## SEC16A (Protein transport protein sec16), Cavia porcellus

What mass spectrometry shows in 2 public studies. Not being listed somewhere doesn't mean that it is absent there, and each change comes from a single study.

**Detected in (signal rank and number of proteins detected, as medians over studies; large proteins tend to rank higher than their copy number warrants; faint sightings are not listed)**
- retina	rank 650 of 6600 (1 study)
- sclera	rank 1400 of 6100 (1 study)
- choroid	rank 2000 of 6700 (1 study)

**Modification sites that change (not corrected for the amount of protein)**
- S2367 phosphorylation (XP_003473035.2): aortic constriction plus isoproterenol heart failure vs sham control [left ventricle free wall of guinea pig hearts]: 1.5-fold lower (n=4)